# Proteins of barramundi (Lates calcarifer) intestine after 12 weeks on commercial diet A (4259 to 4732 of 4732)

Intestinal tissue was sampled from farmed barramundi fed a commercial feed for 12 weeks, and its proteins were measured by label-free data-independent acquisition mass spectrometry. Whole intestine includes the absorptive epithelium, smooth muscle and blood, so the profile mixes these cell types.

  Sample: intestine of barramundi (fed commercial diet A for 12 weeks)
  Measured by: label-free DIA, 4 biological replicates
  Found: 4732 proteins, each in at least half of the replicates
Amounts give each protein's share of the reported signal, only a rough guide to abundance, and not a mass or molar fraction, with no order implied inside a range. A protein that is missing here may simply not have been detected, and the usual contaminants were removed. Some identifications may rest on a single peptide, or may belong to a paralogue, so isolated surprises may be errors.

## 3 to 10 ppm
  A0A4W6BJT2 – non-specific serine/threonine protein kinase (EC 2.7.11.1)
  A0A4W6BWT6 – LEM domain-containing protein
  A0A4W6BXG5 – Ig-like domain-containing protein
  A0A4W6BZ36 – Myosin, light chain kinase 5
  A0A4W6C4F8 – Caspase 8, apoptosis-related cysteine peptidase
  A0A4W6C7M6 – Si:ch211-154o6.3
  A0A4W6CBB1 – Cadherin 2, type 1, N-cadherin (neuronal)
  A0A4W6CHR4 – Calcium channel, voltage-dependent, alpha 2/delta subunit 1a
  A0A4W6CN62 – Ubiquitin-like domain-containing protein
  A0A4W6CSV4 – Ig-like domain-containing protein
  A0A4W6CU06 – NACHT LRR and PYD domain-containing protein
  A0A4W6CW64 – Heat shock cognate 70
  A0A4W6D2K3 – Hook microtubule-tethering protein 1
  A0A4W6D4A3 – Si:ch211-108d22.2
  A0A4W6D4Q9 – protein-tyrosine-phosphatase (EC 3.1.3.48)
  A0A4W6D8X2 – Family with sequence similarity 234 member A
  A0A4W6DHM3 – PDZ domain-containing protein
  A0A4W6DI30 – Striatin, calmodulin binding protein
  A0A4W6DLJ6 – Guanylate cyclase (EC 4.6.1.2)
  A0A4W6DNN0 – ST3 beta-galactoside alpha-2,3-sialyltransferase 1
  A0A4W6E335 – Zona pellucida sperm-binding protein 4 (Zona pellucida glycoprotein 4) (Zona pellucida protein B)
  A0A4W6E556 – VPS9 domain-containing protein
  A0A4W6EF05 – Macro domain-containing protein
  A0A4W6EKF0 – Tripartite motif containing 69
  A0A4W6ES13 – Selenoprotein L
  A0A4W6FDA7 – F-box domain-containing protein
  A0A4W6FHJ9 – alpha-1,6-mannosyl-glycoprotein 6-beta-N-acetylglucosaminyltransferase (EC 2.4.1.155)
  A0A4W6FT28 – protein-tyrosine-phosphatase (EC 3.1.3.48)
  A0A4W6FVE5 – TNFR-Cys domain-containing protein
  A0A4W6FWP8 – D-glutamate cyclase-like C-terminal domain-containing protein
  A0A4W6FWW4 – Mitogen-activated protein kinase kinase kinase 20
  A0A4W6G330 – Uncharacterized protein
  A0A4W6G468 – RING-type domain-containing protein
  A0A4W6G6W1 – Protein-tyrosine-phosphatase
  A0A4W6GA05 – Transcobalamin II
  ACADSB – Short/branched chain specific acyl-CoA dehydrogenase, mitochondrial
  ADCK2 – AarF domain containing kinase 2
  ANK1 – Ankyrin 1
  ANK2 – Ankyrin 2
  ARHGEF18 – Rho/Rac guanine nucleotide exchange factor 18
  ARL3 – ADP-ribosylation factor-like protein 3
  ATP11C – Phospholipid-transporting ATPase (EC 7.6.2.1)
  ATRX – DNA helicase (EC 3.6.4.12) (ATP-dependent helicase ATRX)
  BCL2L13 – BCL2 like 13
  bin2b – Bridging integrator 2b
  BRD7 – Bromodomain containing 7
  BRIX1 – Ribosome biogenesis protein BRX1 homolog (Brix domain-containing protein 2)
  BSDC1 – BSD domain containing 1
  CASP7 – Caspase 7, apoptosis-related cysteine peptidase
  CCDC126 – Coiled-coil domain containing 126
  CDK1 – Cyclin-dependent kinase 1 (Cell division control protein 2 homolog) (Cell division protein kinase 1) (p34 protein kinase)
  CLEC3B – C-type lectin domain family 3 member B
  CLIP1 – CAP-Gly domain containing linker protein 1
  CMTR1 – Cap-specific mRNA (nucleoside-2'-O-)-methyltransferase 1 (EC 2.1.1.57) (Cap1 2'O-ribose methyltransferase 1)
  COG3 – Conserved oligomeric Golgi complex subunit 3 (Component of oligomeric Golgi complex 3)
  COQ5 – 2-methoxy-6-polyprenyl-1,4-benzoquinol methylase, mitochondrial (EC 2.1.1.201) (Ubiquinone biosynthesis methyltransferase COQ5)
  CPA2 – Carboxypeptidase A4
  CYP8B1 – Cytochrome P450 family 8 subfamily B member 1
  DCAKD – Dephospho-CoA kinase domain-containing protein
  DDX41 – RNA helicase (EC 3.6.4.13)
  DIP2C – Disco interacting protein 2 homolog C
  DTD2 – D-aminoacyl-tRNA deacylase (EC 3.1.1.96)
  EDC3 – Enhancer of mRNA-decapping protein 3 (YjeF domain-containing protein 1)
  EIF4E2 – Eukaryotic translation initiation factor 4E family member 2
  ELOA – Elongin A
  ELP6 – Elongator complex protein 6
  ENO2 – phosphopyruvate hydratase (EC 4.2.1.11) (2-phospho-D-glycerate hydro-lyase)
  ERBB2 – Receptor protein-tyrosine kinase (EC 2.7.10.1)
  EXOC6 – Exocyst complex component
  EXOC8 – Exocyst complex component 8
  EXOSC8 – Ribosomal RNA-processing protein 43
  F13A1 – Coagulation factor XIII, A1 polypeptide b
  FAF1 – Fas (TNFRSF6) associated factor 1
  FAM171A1 – Family with sequence similarity 171 member A1
  FARP1 – FERM, ARHGEF and pleckstrin domain-containing protein 1 (FERM, RhoGEF and pleckstrin domain-containing protein 1)
  FBXW11 – F-box and WD repeat domain containing 11a
  FHIP1B – FHF complex subunit HOOK-interacting protein 1B
  FOXK2 – Forkhead box K2
  GNMT – Glycine N-methyltransferase (EC 2.1.1.20)
  GRAMD4 – GRAM domain containing 4
  GTF3C4 – General transcription factor IIIC subunit 4
  HELZ – Helicase with zinc finger
  HGD – Homogentisate 1,2-dioxygenase (EC 1.13.11.5) (Homogentisate oxygenase) (Homogentisic acid oxidase) (Homogentisicase)
  HGS – Hepatocyte growth factor-regulated tyrosine kinase substrate
  HSD17B7 – 3beta-hydroxysteroid 3-dehydrogenase (EC 1.1.1.270)
  INTS13 – Integrator complex subunit 13
  IPO13 – Importin-13
  ITPR1 – Inositol 1,4,5-trisphosphate receptor
  katnal1 – Katanin p60 ATPase-containing subunit A1 (Katanin p60 subunit A1) (EC 5.6.1.1) (p60 katanin)
  khnyn – RNase NYN domain-containing protein
  KLHDC7A – Kelch domain containing 7A
  LMF2 – Lipase maturation factor
  LOC108883563 – EF-hand domain-containing protein
  LOC108883687 – [histone H3]-trimethyl-L-lysine(9) demethylase (EC 1.14.11.66)
  LOC108892269 – Lysozyme g (EC 3.2.1.17) (1,4-beta-N-acetylmuramidase)
  LOC108893946 – Doublecortin domain-containing protein
  LOC108899496 – Raftlin, lipid raft linker 1a
  LOC108902430 – C-type lectin domain-containing protein
  LOC108902913 – RNA polymerase II subunit D
  MAN2A2 – Alpha-mannosidase (EC 3.2.1.-)
  MBLAC1 – Metallo-beta-lactamase domain-containing protein 1 (Endoribonuclease MBLAC1)
  MCM5 – DNA replication licensing factor MCM5 (EC 3.6.4.12)
  MED4 – Mediator of RNA polymerase II transcription subunit 4 (Mediator complex subunit 4)
  METAP2 – Methionine aminopeptidase 2 (MAP 2) (MetAP 2) (EC 3.4.11.18) (Initiation factor 2-associated 67 kDa glycoprotein) (Peptidase M) (p67) (p67eIF2)
  MMD – Monocyte to macrophage differentiation-associated
  mroh1 – Maestro heat-like repeat family member 1
  mrpl53 – Large ribosomal subunit protein mL53 (39S ribosomal protein L53, mitochondrial)
  MRPS10 – Small ribosomal subunit protein uS10m (28S ribosomal protein S10, mitochondrial)
  MTR – Methionine synthase (EC 2.1.1.13) (5-methyltetrahydrofolate--homocysteine methyltransferase)
  MYO5C – Myosin VC
  NBEAL2 – Neurobeachin like 2
  NDUFAF3 – NADH dehydrogenase [ubiquinone] 1 alpha subcomplex assembly factor 3
  NHLRC3 – NHL repeat containing 3
  NT5C3A – 5'-nucleotidase (EC 3.1.3.5)
  NUMB – Protein numb homolog
  PAPOLG – Poly(A) polymerase (EC 2.7.7.19)
  PEAK1 – Pseudopodium enriched atypical kinase 1
  PHF6 – PHD finger protein 6
  plaat1l – Phospholipase A and acyltransferase 1-like
  PLCD4 – Phosphoinositide phospholipase C (EC 3.1.4.11)
  PLCL2 – Phosphoinositide phospholipase C (EC 3.1.4.11)
  PNPLA7 – Patatin like phospholipase domain containing 7
  POGLUT3 – Protein O-glucosyltransferase 3
  POLR3F – DNA-directed RNA polymerase III subunit RPC6 (RNA polymerase III subunit C6)
  PPFIA1 – PTPRF interacting protein alpha 1
  ppp1r14aa – Protein phosphatase 1, regulatory (inhibitor) subunit 14Aa
  PPP4R3C – Protein phosphatase 4, regulatory subunit 3B
  PRKCQ – Protein kinase C (EC 2.7.11.13)
  PRP4K – Serine/threonine-protein kinase PRP4 homolog (EC 2.7.11.1) (PRP4 pre-mRNA-processing factor 4 homolog)
  PRPF18 – Pre-mRNA-splicing factor 18 (PRP18 homolog)
  prune2 – Protein prune homolog 2 (BNIP2 motif-containing molecule at the C-terminal region 1)
  PSAT1 – Phosphoserine aminotransferase (EC 2.6.1.52)
  PSME4 – Proteasome activator subunit 4
  ptk6b – Tyrosine-protein kinase (EC 2.7.10.2)
  ptp4a2b – Protein tyrosine phosphatase 4A2b
  ptpn11b – Tyrosine-protein phosphatase non-receptor type (EC 3.1.3.48)
  PTPRE – Protein tyrosine phosphatase receptor type E
  QRSL1 – Glutamyl-tRNA(Gln) amidotransferase subunit A, mitochondrial (Glu-AdT subunit A) (EC 6.3.5.7) (Glutaminyl-tRNA synthase-like protein 1)
  RABGEF1 – RAB guanine nucleotide exchange factor (GEF) 1
  RBM22 – Pre-mRNA-splicing factor RBM22 (RNA-binding motif protein 22)
  rbm7 – RNA binding motif protein 7
  REXO2 – Small fragment nuclease
  rgs14b – Regulator of G protein signaling 14a
  riox1 – Bifunctional lysine-specific demethylase and histidyl-hydroxylase (EC 1.14.11.-)
  RPS6KA5 – Ribosomal protein S6 kinase (EC 2.7.11.1)
  SBF1 – SET binding factor 1
  SF1 – Branchpoint-bridging protein
  SF3B2 – Splicing factor 3b, subunit 2
  SGCE – Epsilon-sarcoglycan
  SLC10A1 – Solute carrier family 10 member 1
  SLC19A1 – Solute carrier family 19 member 1
  SLC1A5 – Amino acid transporter
  SLC30A7 – Zinc transporter
  slc4a1ap – FHA domain-containing protein
  SLCO2B1 – Solute carrier organic anion transporter family member
  SMAD3 – Mothers against decapentaplegic homolog (MAD homolog) (Mothers against DPP homolog) (SMAD family member)
  SMPD1 – Sphingomyelin phosphodiesterase (EC 3.1.4.12)
  SPATA20 – Spermatogenesis associated 20
  SRPRA – SRP receptor subunit alpha
  SRRT – Serrate, RNA effector molecule
  SSBP1 – Single-stranded DNA binding protein 1
  STX8 – Syntaxin 8
  SUGT1 – SGT1 homolog, MIS12 kinetochore complex assembly cochaperone
  SUPT20H – SPT20 homolog, SAGA complex component
  SUPT6H – Transcription elongation factor spt6
  TADA2B – Transcriptional adapter
  TAF2 – Transcription initiation factor TFIID subunit 2 (Transcription initiation factor TFIID 150 kDa subunit)
  TAF9 – Transcription initiation factor TFIID subunit 9
  tars3 – threonine--tRNA ligase (EC 6.1.1.3) (Threonyl-tRNA synthetase)
  TBC1D10B – TBC1 domain family, member 10b
  TBC1D13 – TBC1 domain family member 13
  TBC1D17 – TBC1 domain family, member 17
  TBC1D22A – TBC1 domain family, member 22a
  TBC1D8 – TBC1 domain family member 8
  TBCK – TBC1 domain containing kinase
  TFB1M – rRNA adenine N(6)-methyltransferase (EC 2.1.1.-)
  TFIP11 – Tuftelin-interacting protein 11
  THOC1 – THO complex 1
  tlr3 – TIR domain-containing protein
  TMBIM6 – Transmembrane BAX inhibitor motif-containing protein 6
  TNFSF13B – TNF superfamily member 13b
  TPM4 – Tropomyosin alpha-4 chain (Tropomyosin-4)
  TPR – Translocated promoter region, nuclear basket protein
  TRAF6 – TNF receptor-associated factor (EC 2.3.2.27)
  TRAM1L1 – Translocation associated membrane protein 1
  TRMT6 – tRNA (adenine(58)-N(1))-methyltransferase non-catalytic subunit TRM6
  TUBG1 – Tubulin gamma chain
  UBE2G2 – E2 ubiquitin-conjugating enzyme (EC 2.3.2.23)
  UBE2Z – Ubiquitin-conjugating enzyme E2 Z (EC 2.3.2.23) (E2 ubiquitin-conjugating enzyme Z) (Ubiquitin carrier protein Z) (Ubiquitin-protein ligase Z)
  UBR5 – Ubiquitin protein ligase E3 component n-recognin 5
  URGCP – Upregulator of cell proliferation
  usp40 – USP domain-containing protein
  USP48 – Ubiquitin carboxyl-terminal hydrolase 48 (EC 3.4.19.12)
  VCPKMT – Valosin containing protein lysine (K) methyltransferase
  VIPAS39 – Spermatogenesis-defective protein 39 homolog
  VPS37A – VPS37A subunit of ESCRT-I
  VPS51 – Vacuolar protein sorting-associated protein 51 homolog
  VPS52 – Vacuolar protein sorting-associated protein 52 homolog
  VPS54 – VPS54 subunit of GARP complex
  wbp2nl – WBP2 N-terminal like
  WDR45B – WD repeat domain phosphoinositide-interacting protein 3 (WD repeat-containing protein 45B)
  WDR7 – WD repeat domain 7
  XPO6 – Exportin 6
  YPEL5 – Protein yippee-like
  YTHDF3 – YTH domain-containing family protein
  zgc:103759 – U8 snoRNA-decapping enzyme
  zgc:123278 – Tumor susceptibility gene 101 protein
  zmp:0000000755 – Phosphofurin acidic cluster sorting protein 2

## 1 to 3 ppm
  A0A4W6BLP7 – Rabaptin, RAB GTPase binding effector protein 2
  A0A4W6BP75 – Tyrosine-protein phosphatase non-receptor type 9
  A0A4W6C1R3 – Metastasis associated 1
  A0A4W6C4R4 – Peroxiredoxin-like 2A (Peroxiredoxin-like 2 activated in M-CSF stimulated monocytes) (Redox-regulatory protein FAM213A)
  A0A4W6C732 – C1q domain-containing protein
  A0A4W6C7K1 – Inositol 1,4,5-trisphosphate receptor-interacting protein
  A0A4W6CCW6 – NACHT domain-containing protein
  A0A4W6CEV0 – Barrier to autointegration factor 1
  A0A4W6CH90 – Calponin-homology (CH) domain-containing protein
  A0A4W6CMV3 – FIIND domain-containing protein
  A0A4W6CRH8 – Structural maintenance of chromosomes protein 5
  A0A4W6CSZ1 – Tripartite motif-containing protein 16-like
  A0A4W6D7E1 – Sulfotransferase (EC 2.8.2.-)
  A0A4W6DSC7 – Kinesin family member 1A
  A0A4W6DY80 – AIG1-type G domain-containing protein
  A0A4W6DYN1 – AIG1-type G domain-containing protein
  A0A4W6EKS6 – HECT-type E3 ubiquitin transferase (EC 2.3.2.26)
  A0A4W6EXE6 – NACHT domain-containing protein
  A0A4W6F234 – Diacylglycerol kinase (DAG kinase) (EC 2.7.1.107)
  A0A4W6F3L3 – F-box protein 7
  A0A4W6FJU3 – Uncharacterized protein
  A0A4W6FQ17 – Uncharacterized protein
  A0A4W6FWR2 – Protein phosphatase 4, regulatory subunit 2b
  A0A4W6G6H9 – Peptidase S1 domain-containing protein
  ABCA5 – ATP binding cassette subfamily A member 5
  ABCG8 – ATP-binding cassette, sub-family G (WHITE), member 8
  adam28 – ADAM metallopeptidase domain 28
  adamtsl4 – PLAC domain-containing protein
  AGPAT5 – 1-acylglycerol-3-phosphate O-acyltransferase 5 (lysophosphatidic acid acyltransferase, epsilon)
  AK5 – Adenylate kinase 5
  alox12 – Arachidonate 12-lipoxygenase
  APRT – Adenine phosphoribosyltransferase (EC 2.4.2.7)
  ARFIP2 – ADP-ribosylation factor interacting protein 2b
  ARL5A – ADP-ribosylation factor-like 5A
  ARMC6 – Armadillo repeat containing 6
  ARNT – Aryl hydrocarbon receptor nuclear translocator
  ARVCF – ARVCF delta catenin family member b
  ASL – Argininosuccinate lyase
  ATXN2 – Ataxin 2
  BAZ1B – Bromodomain adjacent to zinc finger domain, 1B
  BRAP – BRCA1 associated protein
  C17orf75 – Chromosome 17 open reading frame 75
  CACNA2D2 – Calcium channel, voltage-dependent, alpha 2/delta subunit 2a
  CASTOR2 – Cytosolic arginine sensor for mTORC1 subunit 2
  CD302 – CD302 molecule
  CDC73 – Cell division cycle 73, Paf1/RNA polymerase II complex component, homolog (S. cerevisiae)
  CLPX – Caseinolytic mitochondrial matrix peptidase chaperone subunit X
  COCH – Coagulation factor C homolog, cochlin (Limulus polyphemus)
  COLEC12 – Collectin-12
  CTDSP1 – protein-serine/threonine phosphatase (EC 3.1.3.16)
  DAG1 – Dystroglycan 1 (Dystroglycan) (Dystrophin-associated glycoprotein 1)
  DAPL1 – Death associated protein 1b
  DCP1A – 5'-(N(7)-methylguanosine 5'-triphospho)-[mRNA] hydrolase (EC 3.6.1.62)
  DDX24 – ATP-dependent RNA helicase (EC 3.6.4.13)
  DHRS13 – Dehydrogenase/reductase 13
  DHX9 – RNA helicase (EC 3.6.4.13) (DEAH box protein 9) (Nuclear DNA helicase II)
  dnase1l1 – Deoxyribonuclease-1-like 1 (DNase X) (Deoxyribonuclease I-like 1)
  dok1b – Docking protein 1b
  dok2 – Docking protein 2
  dtnba – Dystrobrevin
  ELP3 – Elongator complex protein 3 (EC 2.3.1.-)
  ERI1 – Exoribonuclease 1
  ERLEC1 – Endoplasmic reticulum lectin
  fam120b – Constitutive coactivator of peroxisome proliferator-activated receptor gamma isoform X1
  FAM20B – FAM20B glycosaminoglycan xylosylkinase
  FAM86B2 – Eukaryotic elongation factor 2 lysine methyltransferase
  FBN3 – Fibrillin 2b
  FHIP2A – FHF complex subunit HOOK interacting protein 2
  FUNDC1 – FUN14 domain containing 1
  GIT1 – GIT ArfGAP 1
  GNL3L – Guanine nucleotide binding protein-like 3 (nucleolar)-like
  gnpat2 – Phospholipid/glycerol acyltransferase domain-containing protein
  GOLGA3 – Golgin A3
  GOLM1 – Golgi membrane protein 1
  HID1 – HID1 domain containing
  HMG20A – High mobility group protein 20A (HMG box-containing protein 20A)
  HPF1 – Histone PARylation factor 1
  IKBKE – Inhibitor of nuclear factor kappa B kinase subunit epsilon
  INTS4 – Integrator complex subunit 4
  ITIH5 – Inter-alpha-trypsin inhibitor heavy chain 5
  KIAA0513 – KIAA0513
  KIF16B – Kinesin family member 16B
  KSR1 – Kinase suppressor of ras 1
  LARP1 – La ribonucleoprotein 1, translational regulator
  LOC108873230 – Uncharacterized protein LOC108873230
  LOC108876445 – TRAF3 interacting protein 3
  LOC108880106 – phosphatidylinositol-4,5-bisphosphate 3-kinase (EC 2.7.1.153)
  LOC108882397 – Nucleoside diphosphate kinase B (EC 2.7.4.6)
  LOC108883610 – Cell division cycle 34 homolog (S. cerevisiae) b
  LOC108885955 – Protein S100 (S100 calcium-binding protein)
  LOC108888239 – Arachidonate 15-lipoxygenase type B
  LOC108891821 – DM2 domain-containing protein
  LOC108894832 – SAM domain-containing protein
  LOC108901141 – small monomeric GTPase (EC 3.6.5.2)
  LOC108902202 – RING-type domain-containing protein
  lrrc8da – LRRC8 pannexin-like TM region domain-containing protein
  LZIC – Protein LZIC (Leucine zipper and CTNNBIP1 domain-containing protein) (Leucine zipper and ICAT homologous domain-containing protein)
  MAP1B – Microtubule associated protein 1B
  MAPK11 – Mitogen-activated protein kinase 11
  marchf5l – E3 ubiquitin-protein ligase MARCHF5
  MED1 – Mediator of RNA polymerase II transcription subunit 1 (Mediator complex subunit 1)
  MED17 – Mediator of RNA polymerase II transcription subunit 17 (Mediator complex subunit 17)
  MEF2D – Myocyte enhancer factor 2d
  mfsd10 – Major facilitator superfamily domain containing 10
  MGRN1 – E3 ubiquitin-protein ligase (EC 2.3.2.27) (RING-type E3 ubiquitin transferase)
  mia2 – MIA SH3 domain ER export factor 2
  MNAT1 – CDK-activating kinase assembly factor MAT1 (CDK7/cyclin-H assembly factor) (Menage a trois) (RING finger protein MAT1)
  MRPL2 – Mitochondrial ribosomal protein L2
  mrps18b – Small ribosomal subunit protein mS40 (28S ribosomal protein S18-2, mitochondrial) (28S ribosomal protein S18b, mitochondrial)
  MRPS28 – Mitochondrial ribosomal protein S28
  MSRB3 – Peptide-methionine (R)-S-oxide reductase (EC 1.8.4.12)
  MYBBP1A – MYB binding protein (P160) 1a
  NDUFB7 – NADH dehydrogenase [ubiquinone] 1 beta subcomplex subunit 7 (Complex I-B18) (NADH-ubiquinone oxidoreductase B18 subunit)
  NR2C2AP – Nuclear receptor 2C2-associated protein
  NRP1 – Neuropilin
  NSUN5 – NOP2/Sun RNA methyltransferase 5
  NT5C3B – 5'-nucleotidase, cytosolic IIIB
  nudt19 – Acyl-coenzyme A diphosphatase NUDT19 (Nucleoside diphosphate-linked moiety X motif 19)
  NUP85 – Nuclear pore complex protein Nup85
  PALS1 – Protein PALS1 (Protein associated with Lin-7 1)
  PARP2 – Poly [ADP-ribose] polymerase
  PCSK5 – Proprotein convertase subtilisin/kexin type 5b
  PEX6 – Peroxisomal biogenesis factor 6
  PFKM – ATP-dependent 6-phosphofructokinase (ATP-PFK) (Phosphofructokinase) (EC 2.7.1.11) (Phosphohexokinase)
  PHGDH – D-3-phosphoglycerate dehydrogenase (EC 1.1.1.95)
  pitpnc1b – Phosphatidylinositol transfer protein cytoplasmic 1b
  PLCB2 – 1-phosphatidylinositol 4,5-bisphosphate phosphodiesterase (EC 3.1.4.11)
  PNLIPRP2 – Triacylglycerol lipase (EC 3.1.1.3) (Pancreatic lipase)
  PTBP3 – Polypyrimidine tract binding protein 3
  PTPRN – Protein tyrosine phosphatase receptor type Na
  RAB4B – Ras-related protein Rab-4
  RALGPS2 – Ral GEF with PH domain and SH3 binding motif 2
  RAPGEF1 – Rap guanine nucleotide exchange factor (GEF) 1b
  rapgef6 – Rap guanine nucleotide exchange factor (GEF) 6
  RBM19 – RNA binding motif protein 19
  RFTN2 – Raftlin family member 2
  RGS13 – Regulator of G protein signaling 13
  RICTOR – RPTOR independent companion of MTOR complex 2
  rpz2 – Rapunzel 2
  RUFY3 – RUN and FYVE domain containing 3
  RUNX3 – Runt-related transcription factor
  si:busm1-163l24.3 – RING-type E3 ubiquitin transferase (EC 2.3.2.27)
  si:ch211-11n16.2 – FYVE-type domain-containing protein
  si:ch211-166a6.5 – Clu domain-containing protein
  si:ch211-1i11.3 – Protein kinase domain-containing protein
  si:dkey-12e7.4 – Si:dkey-12e7.4
  si:dkeyp-55f12.3 – Uncharacterized protein si:dkeyp-55f12.3
  SIGMAR1 – Sigma non-opioid intracellular receptor 1 (Sigma 1-type opioid receptor)
  SLC33A1 – Solute carrier family 33 member 1
  smcr8b – Smith-Magenis syndrome chromosome region, candidate 8b
  SMG1 – non-specific serine/threonine protein kinase (EC 2.7.11.1)
  SMOC1 – SPARC related modular calcium binding 1
  SNX18 – Sorting nexin
  SPAST – microtubule-severing ATPase (EC 5.6.1.1)
  SPG7 – SPG7 matrix AAA peptidase subunit, paraplegin
  SRD5A1 – 3-oxo-5-alpha-steroid 4-dehydrogenase (EC 1.3.1.22)
  STARD5 – StAR related lipid transfer domain containing 5
  sting1 – Stimulator of interferon genes protein
  TAF5L – TAF5-like RNA polymerase II, p300/CBP-associated factor (PCAF)-associated factor
  TDP1 – Tyrosyl-DNA phosphodiesterase 1
  TECPR1 – Tectonin beta-propeller repeat containing 1
  TFAM – Transcription factor A, mitochondrial
  THAP11 – THAP domain-containing protein 11
  TMEM62 – Transmembrane protein 62
  TRMT1L – TRMT1-like protein
  TUBGCP2 – Gamma-tubulin complex component
  TUT4 – RNA uridylyltransferase (EC 2.7.7.52)
  TUT7 – RNA uridylyltransferase (EC 2.7.7.52)
  UBE2G1 – Ubiquitin-conjugating enzyme E2G 1a (UBC7 homolog, yeast)
  UBE3B – Ubiquitin protein ligase E3B
  uckl1b – Uridine-cytidine kinase (EC 2.7.1.48)
  UHRF2 – E3 ubiquitin-protein ligase UHRF
  UNK – Unk zinc finger
  UPF2 – UPF2 regulator of nonsense mediated mRNA decay
  USP34 – ubiquitinyl hydrolase 1 (EC 3.4.19.12)
  USP6 – ubiquitinyl hydrolase 1 (EC 3.4.19.12)
  VAT1L – Vesicle amine transport 1-like
  vsir – V-set immunoregulatory receptor
  WAPL – WAPL cohesin release factor
  WDR36 – WD repeat domain 36
  WDR48 – WD repeat-containing protein 48 (USP1-associated factor 1)
  WDR75 – WD repeat domain 75
  WDSUB1 – WD repeat, SAM and U-box domain-containing protein 1
  WFS1 – Wolframin ER transmembrane glycoprotein
  YRDC – Threonylcarbamoyl-AMP synthase (EC 2.7.7.87)
  ZFYVE27 – Protrudin (Zinc finger FYVE domain-containing protein 27)
  ZW10 – Zw10 kinetochore protein

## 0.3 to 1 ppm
  A0A4W6C2V2 – UPAR/Ly6 domain-containing protein
  A0A4W6CTG1 – Si:ch73-173p19.1
  A0A4W6DC15 – Abraxas 1, BRCA1 A complex subunit
  A0A4W6DCC0 – Cadherin domain-containing protein
  A0A4W6E6X7 – Uncharacterized protein
  A0A4W6E8B3 – TLC domain containing 4b
  A0A4W6EC41 – DDHD domain-containing protein
  A0A4W6ENC0 – Selenoprotein H
  A0A4W6EVM9 – Uncharacterized protein
  A0A4W6FHD7 – MAM and LDL receptor class A domain containing 1
  AFAP1L2 – Actin filament associated protein 1 like 2
  ATXN1 – Ataxin 1a
  BAIAP2 – Brain-specific angiogenesis inhibitor 1-associated protein 2
  BCAR1 – BCAR1 scaffold protein, Cas family member
  CGN – Cingulin
  COA7 – Cytochrome c oxidase assembly factor 7
  CREBBP – histone acetyltransferase (EC 2.3.1.48)
  dnajc5ga – DnaJ (Hsp40) homolog, subfamily C, member 5 gamma a
  DOCK6 – Dedicator of cytokinesis 6
  ETNPPL – Ethanolamine-phosphate phospho-lyase (EC 4.2.3.2) (Alanine--glyoxylate aminotransferase 2-like 1)
  FAM210A – Family with sequence similarity 210 member Ab
  ftr86 – Tripartite motif containing 65
  GOLGA2 – Golgin A2
  GTPBP6 – GTP binding protein 6 (putative)
  HDDC3 – Guanosine-3',5'-bis(diphosphate) 3'-pyrophosphohydrolase MESH1 (EC 3.1.7.2) (Metazoan SpoT homolog 1) (Penta-phosphate guanosine-3'-pyrophosphohydrolase)
  HEATR6 – HEAT repeat-containing protein 6
  INSR – Tyrosine-protein kinase receptor (EC 2.7.10.1)
  INTS15 – Integrator complex subunit 15
  KDELR2 – ER lumen protein-retaining receptor
  KICS2 – KICSTOR subunit 2
  LOC108874300 – B30.2/SPRY domain-containing protein
  LOC108880580 – Perforin 1.9
  LOC108893854 – Solute carrier family 22 member 4
  LPIN3 – phosphatidate phosphatase (EC 3.1.3.4)
  mrps31 – Small ribosomal subunit protein mS31 (28S ribosomal protein S31, mitochondrial)
  MTMR14 – Myotubularin related protein 14
  NAPEPLD – N-acyl phosphatidylethanolamine phospholipase D
  NBEAL1 – Neurobeachin like 1
  NIPBL – Nipped-B protein
  PGAM2 – Phosphoglycerate mutase (EC 5.4.2.11) (EC 5.4.2.4)
  PHLDA3 – Pleckstrin homology-like domain, family A, member 3
  PIK3CB – phosphatidylinositol-4,5-bisphosphate 3-kinase (EC 2.7.1.153)
  PLPP1 – Phospholipid phosphatase 1
  PLXNA1 – Plexin A1
  PRKCI – Protein kinase C (EC 2.7.11.13)
  PUS7L – Pseudouridine synthase 7 like
  PYROXD1 – Pyridine nucleotide-disulfide oxidoreductase domain-containing protein 1
  si:ch211-137a8.4 – Si:ch211-137a8.4
  si:dkey-3h3.3 – E3 ubiquitin-protein ligase (EC 2.3.2.27)
  STAM – Signal transducing adaptor molecule (SH3 domain and ITAM motif) 1
  STX18 – Syntaxin-18
  sync – Syncoilin, intermediate filament protein
  TCF25 – Transcription factor 25 (basic helix-loop-helix)
  timm9 – Mitochondrial import inner membrane translocase subunit
  U2SURP – U2 snRNP-associated SURP domain containing
  UGT8 – UDP-glucuronosyltransferase (EC 2.4.1.17)
  WDR59 – WD repeat domain 59
  ZNF131 – Zinc finger protein 131

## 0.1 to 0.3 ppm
  A0A4W6BUF9 – Codanin-1 C-terminal domain-containing protein
  APBB2 – Amyloid beta precursor protein binding family B member 2
  FRA10AC1 – FRA10A associated CGG repeat 1
  GALNT7 – Polypeptide N-acetylgalactosaminyltransferase (EC 2.4.1.-) (Protein-UDP acetylgalactosaminyltransferase)
  LOC108901063 – Activin receptor type-1 (EC 2.7.11.30) (Activin receptor type I)
  MAP3K5 – mitogen-activated protein kinase kinase kinase (EC 2.7.11.25)
  NKX2-3 – NK2 homeobox 3
  PIK3R5 – Phosphoinositide 3-kinase regulatory subunit 5
  SCG3 – Secretogranin-3 (Secretogranin III)
  scn1laa – Sodium channel protein
  SIN3A – SIN3 transcription regulator family member Aa
  trafd1 – TRAF-type zinc finger domain-containing protein 1
  TRMT2B – tRNA (uracil(54)-C(5))-methyltransferase (EC 2.1.1.35)
  UBXN1 – UBX domain protein 1
  WDR4 – WD repeat domain 4

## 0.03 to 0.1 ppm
  A0A4W6FTV3 – FIIND domain-containing protein
  DGAT1 – O-acyltransferase
  PARVG – Parvin, gamma
  REXO4 – RNA exonuclease 4
  RHAG – Ammonium transporter Rh type A (Erythrocyte membrane glycoprotein Rh50) (Rhesus blood group family type A glycoprotein)
  SLC8A1 – Solute carrier family 8 member 1b